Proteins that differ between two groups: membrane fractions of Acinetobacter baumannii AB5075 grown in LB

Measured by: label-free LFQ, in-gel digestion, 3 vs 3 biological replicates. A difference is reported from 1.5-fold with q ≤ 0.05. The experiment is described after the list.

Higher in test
adeA (Multidrug efflux RND transporter periplasmic adaptor subunit AdeA): 3.7x, 3/3 agree; ABUW_0607 (Acid shock protein): 3.5x, 3/3 agree; adeC (AdeC/AdeK/OprM family multidrug efflux complex outer membrane factor): 3.2x, 3/3 agree; galE_2 (UDP-glucose 4-epimerase): 3.1x, 3/3 agree; macA (Efflux transporter, RND family, MFP subunit): 2.9x, 3/3 agree; recA (Protein RecA): 2.7x, 3/3 agree; mrcB (Penicillin-binding protein 1B): 2.3x, 3/3 agree; adeJ (Efflux pump membrane transporter): 2.1x, 3/3 agree; A7M79_08395 (Tetratricopeptide repeat protein): 2.1x, 3/3 agree; minD (Site-determining protein): 1.9x, 3/3 agree; adeI (AdeA/AdeI family multidrug efflux RND transporter periplasmic adaptor subunit): 1.8x, 3/3 agree; gidA (tRNA uridine 5-carboxymethylaminomethyl modification enzyme MnmG): 1.8x, 3/3 agree; ABUW_1648 (Mechanosensitive ion channel family protein): 1.8x, 3/3 agree; prmB (50S ribosomal protein L3 glutamine methyltransferase): 1.7x, 3/3 agree; dnaJ (Chaperone protein DnaJ): 1.7x, 3/3 agree; secA (Protein translocase subunit SecA): 1.7x, 3/3 agree; rpoH (RNA polymerase sigma factor RpoH): 1.7x, 3/3 agree; rpsA (30S ribosomal protein S1): 1.7x, 3/3 agree; aroC (Chorismate synthase): 1.6x, 3/3 agree; carO (Carbapenem susceptibility porin CarO): 1.6x, 3/3 agree; uvrA (UvrABC system protein A): 1.6x, 3/3 agree.
A7M79_07650 (DUF541 domain-containing protein): 1.6x, 3/3 agree; ptk (Tyrosine-protein kinase ptk): 1.6x, 3/3 agree; adeK (AdeK): 1.5x, 3/3 agree.

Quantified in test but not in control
aspA (Fumarase C family protein): 3/3 replicates; fhuE_1 (FhuE receptor): 3/3 replicates; ABUW_3851 (Putative signal peptide-containing protein): 3/3 replicates; fis (Bacterial regulatory, Fis family protein): 3/3 replicates; ABUW_2637 (Peptidase_M15_3 domain-containing protein): 3/3 replicates; A7M90_03805 (Glycine zipper 2TM domain protein): 3/3 replicates; A7M79_12375 (17 kDa surface antigen family protein): 3/3 replicates; A7M79_17500 (Signal peptide): 3/3 replicates; estA (Alpha/beta hydrolase): 3/3 replicates; lpxO (Aspartyl beta-hydroxylase): 3/3 replicates; adeB (Efflux pump membrane transporter): 3/3 replicates.
parE (DNA topoisomerase 4 subunit B): 3/3 replicates; dmlR_3 (HTH-type transcriptional regulator DmlR): 3/3 replicates; uvrC (UvrABC system protein C): 3/3 replicates; lolC (Lipoprotein releasing system transmembrane protein LolC/E family): 3/3 replicates; ptp (Protein-tyrosine-phosphatase ptp): 3/3 replicates; hemB (Delta-aminolevulinic acid dehydratase): 3/3 replicates; macB (Macrolide export ATP-binding/permease protein MacB): 3/3 replicates; yiaJ (Bacterial transcriptional regulator family protein): 3/3 replicates; metX (Homoserine O-succinyltransferase): 3/3 replicates; gmk (Guanylate kinase): 3/3 replicates; rapZ (Nucleotide-binding protein A7M79_05255): 3/3 replicates.
pyrG (CTP synthase): 3/3 replicates; alaA (Aspartate aminotransferase): 3/3 replicates; syrM1_1 (HTH-type transcriptional regulator SyrM 1): 3/3 replicates; A7M90_14100 (Helix-turn-helix domain protein): 3/3 replicates; ung (Uracil-DNA glycosylase): 3/3 replicates; glmS (Glutamine--fructose-6-phosphate aminotransferase [isomerizing]): 3/3 replicates; smc (Chromosome partition protein Smc): 3/3 replicates; trmB_2 (tRNA (guanine-N(7)-)-methyltransferase): 3/3 replicates; purH (Bifunctional purine biosynthesis protein PurH): 3/3 replicates; dacD (Beta-lactamase enzyme family protein): 3/3 replicates; metR (HTH-type transcriptional regulator BenM): 3/3 replicates.
glnD (Bifunctional uridylyltransferase/uridylyl-removing enzyme): 3/3 replicates; pckG (Phosphoenolpyruvate carboxykinase): 3/3 replicates; envZ (HAMP domain protein): 3/3 replicates; dnaE (DNA polymerase III subunit alpha): 3/3 replicates; ABUW_2997 (Restriction endonuclease subunit R): 3/3 replicates.

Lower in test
ABUW_2433 (KGG domain-containing protein): 7.6x, 3/3 agree; bepC_2 (Outer membrane efflux family protein): 4.2x, 3/3 agree; ABUW_0826 (DcaP-like protein): 3.9x, 3/3 agree; ABUW_0724 (Long-chain fatty acid transporter): 3.6x, 3/3 agree; dmlR_7 (HTH-type transcriptional regulator DmlR): 3.3x, 3/3 agree; katE (Catalase): 2.8x, 3/3 agree; ABUW_0135 (Signal peptide protein): 2.5x, 3/3 agree; ompW (OmpW family protein): 2.4x, 3/3 agree; ABUW_1060 (Signal peptide): 2.4x, 3/3 agree; ABUW_3685 (Outer membrane porin, OprD family): 2.3x, 3/3 agree; ABUW_2554 (DUF333 domain-containing protein): 2.3x, 3/3 agree; A7M90_13550 (Conserved TM helix family protein): 2.1x, 3/3 agree; qmcA (Band 7 protein): 2x, 3/3 agree; ABUW_0128 (Ion channel protein Tsx): 1.9x, 3/3 agree; ABUW_0375 (Uncharacterized protein): 1.9x, 3/3 agree; A7M79_02095 (Signal peptide): 1.8x, 3/3 agree; psaB (OmpA family protein): 1.8x, 3/3 agree; mlaA (Putative phospholipid-binding lipoprotein MlaA): 1.8x, 3/3 agree; OXA-23 (Beta-lactamase OXA-23): 1.7x, 3/3 agree; rpmG (50S ribosomal protein L33): 1.6x, 3/3 agree.

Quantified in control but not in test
A7M79_17995 (Selenocysteine synthase): 3/3 replicates; fimA (Fimbrial protein): 3/3 replicates; pctA (Chemotaxis protein): 3/3 replicates; A7M79_10695 (Signal peptide): 3/3 replicates; acr1_1 (Acyl coenzyme A reductase): 3/3 replicates; comQ (Fimbrial assembly protein PilQ): 3/3 replicates; mucD_1 (Periplasmic serine endoprotease DegP-like): 3/3 replicates; A7M79_04735 (Tetratricopeptide repeat protein): 3/3 replicates; paaF_1 (2,3-dehydroadipyl-CoA hydratase): 3/3 replicates; ABUW_0812 (Uncharacterized protein): 3/3 replicates; skp (OmpH family outer membrane protein): 3/3 replicates; ABUW_3453 (FimV domain-containing protein): 3/3 replicates; iutA_3 (Ferric aerobactin receptor): 3/3 replicates; ABUW_0263 (Uncharacterized protein): 3/3 replicates; ABUW_0514 (Lipoprotein): 3/3 replicates; hutC (HTH-type transcriptional repressor YvoA): 3/3 replicates; hisB (Imidazoleglycerol-phosphate dehydratase): 3/3 replicates; 25_340 (HlyD family secretion protein): 3/3 replicates; ABUW_0118 (Lipoprotein): 3/3 replicates; prsE_1 (Membrane fusion protein (MFP) family protein): 3/3 replicates; arfA (OmpA family protein): 3/3 replicates; calB_2 (Aldehyde dehydrogenase): 3/3 replicates.
nrdR (Transcriptional repressor NrdR): 3/3 replicates; otsA (Alpha,alpha-trehalose-phosphate synthase): 3/3 replicates; nuoH (NADH-quinone oxidoreductase subunit H): 3/3 replicates; dfrVII (Dihydrofolate reductase): 3/3 replicates; ABUW_0553 (DNA polymerase III subunit epsilon): 3/3 replicates; ykuD (ErfK/YbiS/YcfS/YnhG family): 3/3 replicates; lpxD (UDP-3-O-acylglucosamine N-acyltransferase): 3/3 replicates; iutA_2 (Ferric aerobactin receptor): 3/3 replicates; comL (Pilus assembly protein PilP): 3/3 replicates; A7M90_15530 (Uncharacterized protein): 3/3 replicates; fadD_2 (Acyl-CoA synthetase): 3/3 replicates; ABUW_0811 (Uncharacterized protein): 3/3 replicates; ABUW_3722 (LysM domain/BON superfamily protein): 3/3 replicates; ABUW_0117 (LysM domain protein): 3/3 replicates; ABUW_1314 (DUF4468 domain-containing protein): 3/3 replicates; A7M79_13695 (Polyketide cyclase): 3/3 replicates; dsbC_3 (Thiol:disulfide interchange protein): 3/3 replicates; hisG (ATP phosphoribosyltransferase): 3/3 replicates; comO (Pilus assembly protein, PilO): 3/3 replicates; ABUW_2617 (RHS family protein): 3/3 replicates; ABUW_3337 (Prohead core protein): 3/3 replicates; A7M79_03570 (Competence protein A): 3/3 replicates.
lolB (Outer-membrane lipoprotein LolB): 3/3 replicates; A7M90_12265 (Iron-containing redox enzyme family protein): 3/3 replicates; ABUW_4120 (Uncharacterized protein): 3/3 replicates; ABUW_0088 (Response receiver domain-containing protein): 3/3 replicates; ABUW_1676 (Acyl dehydratase): 3/3 replicates; gltR_4 (HTH-type transcriptional regulator GltR): 3/3 replicates; ABUW_3006 (Uncharacterized protein): 3/3 replicates; ppsR (Putative phosphoenolpyruvate synthase regulatory protein): 3/3 replicates.

The comparison: surA skp degP triple knockout vs wild type. SurA, Skp and DegP are periplasmic chaperones that help outer membrane beta-barrel proteins cross the periplasm before insertion by the BAM complex; A. baumannii AB5075 remains viable without all three. Membranes from the triple deletion strain and the wild type, grown overnight in LB at room temperature, were collected by ultracentrifugation, extracted with Triton X-100, and the detergent-insoluble pellet was analysed by label-free mass spectrometry. This pellet is enriched in outer membrane material.

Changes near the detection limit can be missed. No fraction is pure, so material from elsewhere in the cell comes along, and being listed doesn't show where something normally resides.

Components of the AdeABC and AdeIJK multidrug efflux pumps are higher in the mutant or detected only there, alongside the MacA efflux adaptor and penicillin-binding protein 1B. Several outer membrane proteins are lower, including a DcaP-like protein, OmpW, an OprD-family porin, a Tsx-like channel and the lipoprotein MlaA, while fimbrial protein FimA and PilQ are not detected in the mutant. The fraction still contains ribosomal and other cytoplasmic proteins, so it is an enrichment rather than pure membrane.